**FA 15:2**

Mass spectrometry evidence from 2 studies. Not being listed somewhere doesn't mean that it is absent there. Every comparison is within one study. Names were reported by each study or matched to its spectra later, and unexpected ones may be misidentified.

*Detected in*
- blood serum (Mus musculus): 2 studies
- extensor digitorum longus muscle (Mus musculus): 1 study
- soleus muscle (Mus musculus): 1 study

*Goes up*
- serum of adult male CD2F1 mice bearing C26 colon carcinoma tumors; ad libitum vs isocaloric feeding, both non-cachectic C26: 2.7x (n=10)